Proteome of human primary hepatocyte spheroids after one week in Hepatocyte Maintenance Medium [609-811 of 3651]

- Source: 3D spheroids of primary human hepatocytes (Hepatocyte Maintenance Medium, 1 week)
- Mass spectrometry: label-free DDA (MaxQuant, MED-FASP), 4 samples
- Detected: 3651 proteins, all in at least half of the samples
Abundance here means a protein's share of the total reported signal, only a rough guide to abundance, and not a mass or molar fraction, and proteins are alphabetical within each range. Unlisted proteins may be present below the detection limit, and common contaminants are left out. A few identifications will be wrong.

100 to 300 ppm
- A1CF APOBEC1 complementation factor
- ABRACL Costars family protein ABRACL
- ACACB Acetyl-CoA carboxylase 2
- ACSM3 Acyl-coenzyme A synthetase ACSM3, mitochondrial
- ACSM5 Acyl-coenzyme A synthetase ACSM5, mitochondrial
- ACTR2 Actin-related protein 2
- ADI1 Acireductone dioxygenase
- AGXT2 Alanine--glyoxylate aminotransferase 2, mitochondrial
- ALDOC Fructose-bisphosphate aldolase C
- ANXA7 Annexin A7
- AP1B1 AP-1 complex subunit beta-1
- APCS Serum amyloid P-component
- APEH Acylamino-acid-releasing enzyme
- APOL2 Apolipoprotein L2
- APRT Adenine phosphoribosyltransferase
- ARF1 ADP-ribosylation factor 1
- ARF6 ADP-ribosylation factor 6
- ARSL Arylsulfatase L
- ASGR1 Asialoglycoprotein receptor 1
- ATAD3A ATPase family AAA domain-containing protein 3A
- ATP1B1 Sodium/potassium-transporting ATPase subunit beta-1
- ATP5MG ATP synthase F(0) complex subunit g, mitochondrial
- ATP5MK ATP synthase F(0) complex subunit k, mitochondrial
- BCAP31 B-cell receptor-associated protein 31
- BCKDHA 2-oxoisovalerate dehydrogenase subunit alpha, mitochondrial
- BCKDHB 2-oxoisovalerate dehydrogenase subunit beta, mitochondrial
- BPHL Serine hydrolase BPHL
- BZW1 eIF5-mimic protein 2
- CAND1 Cullin-associated NEDD8-dissociated protein 1
- CAPNS1 Calpain small subunit 1
- CARHSP1 Calcium-regulated heat-stable protein 1
- CCT6A T-complex protein 1 subunit zeta
- CKAP4 Cytoskeleton-associated protein 4
- CLIC1 Chloride intracellular channel protein 1
- CLYBL Citramalyl-CoA lyase, mitochondrial
- CNN3 Calponin-3
- COPA Coatomer subunit alpha
- COX5A Cytochrome c oxidase subunit 5A, mitochondrial
- COX7A2 Cytochrome c oxidase subunit 7A2, mitochondrial
- CPNE3 Copine-3
- CPT1A Carnitine O-palmitoyltransferase 1, liver isoform
- CSE1L Exportin-2
- CTTN Src substrate cortactin
- CYP4F11 Cytochrome P450 4F11
- DAO D-amino-acid oxidase
- DDAH1 N(G),N(G)-dimethylarginine dimethylaminohydrolase 1
- DDX5 Probable ATP-dependent RNA helicase DDX5
- DHRS7 Dehydrogenase/reductase SDR family member 7
- DHX9 ATP-dependent RNA helicase A
- DLAT Dihydrolipoyllysine-residue acetyltransferase component of pyruvate dehydrogenase complex, mitochondrial
- DNPH1 5-hydroxymethyl-dUMP N-hydrolase
- EIF3A Eukaryotic translation initiation factor 3 subunit A
- EIF4A2 Eukaryotic initiation factor 4A-II
- EML4 Echinoderm microtubule-associated protein-like 4
- EPS8L2 Epidermal growth factor receptor kinase substrate 8-like protein 2
- ERGIC1 Endoplasmic reticulum-Golgi intermediate compartment protein 1
- ESYT1 Extended synaptotagmin-1
- FAHD1 Oxaloacetate tautomerase FAHD1, mitochondrial
- FAM162A Protein FAM162A
- FECH Ferrochelatase, mitochondrial
- FKBP4 Peptidyl-prolyl cis-trans isomerase FKBP4
- FKBP5 Peptidyl-prolyl cis-trans isomerase FKBP5
- FTH1 Ferritin heavy chain
- FTL Ferritin light chain
- GALE UDP-glucose 4-epimerase
- GAMT Guanidinoacetate N-methyltransferase
- GBP1 Guanylate-binding protein 1
- GCLC Glutamate--cysteine ligase catalytic subunit
- GCN1 Stalled ribosome sensor GCN1
- GDA Guanine deaminase
- GLO1 Lactoylglutathione lyase
- GLOD4 Glyoxalase domain-containing protein 4
- GNPNAT1 Glucosamine 6-phosphate N-acetyltransferase
- GUSB Beta-glucuronidase
- H2AC6/H2AC14/H2AC12/… Histone H2A type 1-C
- HABP2 Factor VII-activating protease
- HACD3 Very-long-chain (3R)-3-hydroxyacyl-CoA dehydratase 3
- HNRNPA0 Heterogeneous nuclear ribonucleoprotein A0
- HNRNPC Heterogeneous nuclear ribonucleoproteins C1/C2
- HNRNPF Heterogeneous nuclear ribonucleoprotein F
- HNRNPL Heterogeneous nuclear ribonucleoprotein L
- HOGA1 4-hydroxy-2-oxoglutarate aldolase, mitochondrial
- HRG Histidine-rich glycoprotein
- HSD17B2 17-beta-hydroxysteroid dehydrogenase type 2
- HSD17B8 (3R)-3-hydroxyacyl-CoA dehydrogenase
- HSPA4 Heat shock 70 kDa protein 4
- IDI1 Isopentenyl-diphosphate Delta-isomerase 1
- IMPDH2 Inosine-5'-monophosphate dehydrogenase 2
- ISOC1 Isochorismatase domain-containing protein 1
- JUP Junction plakoglobin
- LAMP1 Lysosome-associated membrane glycoprotein 1
- LDHD Probable D-lactate dehydrogenase, mitochondrial
- LRP1 Prolow-density lipoprotein receptor-related protein 1
- LRRC59 Leucine-rich repeat-containing protein 59
- LTA4H Leukotriene A-4 hydrolase
- MTHFS 5-formyltetrahydrofolate cyclo-ligase
- MVK Mevalonate kinase
- MVP Major vault protein
- MYO1C Unconventional myosin-Ic
- NAPA Alpha-soluble NSF attachment protein
- NARS1 Asparagine--tRNA ligase, cytoplasmic
- NDUFA10 NADH dehydrogenase [ubiquinone] 1 alpha subcomplex subunit 10, mitochondrial
- NDUFA9 NADH dehydrogenase [ubiquinone] 1 alpha subcomplex subunit 9, mitochondrial
- NDUFAB1 Acyl carrier protein, mitochondrial
- NDUFB9 NADH dehydrogenase [ubiquinone] 1 beta subcomplex subunit 9
- NDUFS3 NADH dehydrogenase [ubiquinone] iron-sulfur protein 3, mitochondrial
- NONO Non-POU domain-containing octamer-binding protein
- NQO2 Ribosyldihydronicotinamide dehydrogenase [quinone]
- NSDHL Sterol-4-alpha-carboxylate 3-dehydrogenase, decarboxylating
- NUCB1 Nucleobindin-1
- NUDC Nuclear migration protein nudC
- OPLAH 5-oxoprolinase
- PA2G4 Proliferation-associated protein 2G4
- PAICS Bifunctional phosphoribosylaminoimidazole carboxylase/phosphoribosylaminoimidazole succinocarboxamide synthetase
- PCBP1 Poly(rC)-binding protein 1
- PDIA5 Protein disulfide-isomerase A5
- PDZK1/PDZK1P1 Na(+)/H(+) exchange regulatory cofactor NHE-RF3
- PGLS 6-phosphogluconolactonase
- PGRMC2 Membrane-associated progesterone receptor component 2
- PHYH Phytanoyl-CoA dioxygenase, peroxisomal
- PNPO Pyridoxine-5'-phosphate oxidase
- PON1 Serum paraoxonase/arylesterase 1
- PPIF Peptidyl-prolyl cis-trans isomerase F, mitochondrial
- PPP2R1A Serine/threonine-protein phosphatase 2A 65 kDa regulatory subunit A alpha isoform
- PRKAR2A cAMP-dependent protein kinase type II-alpha regulatory subunit
- PRPS1 Ribose-phosphate pyrophosphokinase 1
- PSAT1 Phosphoserine aminotransferase
- PSMA2 Proteasome subunit alpha type-2
- PSMA3 Proteasome subunit alpha type-3
- PSMA4 Proteasome subunit alpha type-4
- PSMA6 Proteasome subunit alpha type-6
- PSMB1 Proteasome subunit beta type-1
- PSMB7 Proteasome subunit beta type-7
- PSMC2 26S proteasome regulatory subunit 7
- PSMC3 26S proteasome regulatory subunit 6A
- PSMC5 26S proteasome regulatory subunit 8
- PSMC6 26S proteasome regulatory subunit 10B
- PSMD12 26S proteasome non-ATPase regulatory subunit 12
- PSMD3 26S proteasome non-ATPase regulatory subunit 3
- PSMD6 26S proteasome non-ATPase regulatory subunit 6
- PXMP2 Peroxisomal membrane protein 2
- PYGB Glycogen phosphorylase, brain form
- RAB6A Ras-related protein Rab-6A
- RAB7A Ras-related protein Rab-7a
- RCN1 Reticulocalbin-1
- REEP5 Receptor expression-enhancing protein 5
- RNH1 Ribonuclease inhibitor
- RPL10/RPL10L Large ribosomal subunit protein uL16
- RPL14 Large ribosomal subunit protein eL14
- RPL23A Large ribosomal subunit protein uL23
- RPL26/RPL26L1 Large ribosomal subunit protein uL24
- RPL28 Large ribosomal subunit protein eL28
- RPL35A Large ribosomal subunit protein eL33
- RPL7 Large ribosomal subunit protein uL30
- RPS10
- RPS13 Small ribosomal subunit protein uS15
- RPS15A Small ribosomal subunit protein uS8
- RPS18 Small ribosomal subunit protein uS13
- RPS19 Small ribosomal subunit protein eS19
- RPS24 Small ribosomal subunit protein eS24
- RPS8 Small ribosomal subunit protein eS8
- RTN4 Reticulon-4
- S100A10 Protein S100-A10
- SCARB2 Lysosome membrane protein 2
- SEC23A Protein transport protein Sec23A
- SEC61A1 Protein transport protein Sec61 subunit alpha isoform 1
- SERPINB1 Leukocyte elastase inhibitor
- SFN 14-3-3 protein sigma
- SFPQ Splicing factor, proline- and glutamine-rich
- SHTN1 Shootin-1
- SIGMAR1 Sigma non-opioid intracellular receptor 1
- SLC25A15 Mitochondrial ornithine transporter 1
- SPR Sepiapterin reductase
- SRPRB Signal recognition particle receptor subunit beta
- SSBP1 Single-stranded DNA-binding protein, mitochondrial
- SSR1 Translocon-associated protein subunit alpha
- ST13/ST13P5/ST13P4 Hsc70-interacting protein
- STBD1 Starch-binding domain-containing protein 1
- STOM Stomatin
- STOML2 Stomatin-like protein 2, mitochondrial
- SUB1 Activated RNA polymerase II transcriptional coactivator p15
- SUCLA2 Succinate--CoA ligase [ADP-forming] subunit beta, mitochondrial
- SURF4 Surfeit locus protein 4
- TAGLN2 Transgelin-2
- TBCA Tubulin-specific chaperone A
- TECR Very-long-chain enoyl-CoA reductase
- TMED10 Transmembrane emp24 domain-containing protein 10
- TMEM205 Transmembrane protein 205
- TOMM70 Mitochondrial import receptor subunit TOM70
- TOP2B DNA topoisomerase 2-beta
- TTN Titin
- TUBB2A Tubulin beta-2A chain
- TXNDC17 Thioredoxin domain-containing protein 17
- TXNRD2 Thioredoxin reductase 2, mitochondrial
- UGGT1 UDP-glucose:glycoprotein glucosyltransferase 1
- UQCRB Cytochrome b-c1 complex subunit 7
- VAPA Vesicle-associated membrane protein-associated protein A
- VAPB Vesicle-associated membrane protein-associated protein B/C
- VDAC3 Non-selective voltage-gated ion channel VDAC3
- WDR11 WD repeat-containing protein 11
- XRCC5 X-ray repair cross-complementing protein 5
- YBX1 Y-box-binding protein 1
- YWHAB 14-3-3 protein beta/alpha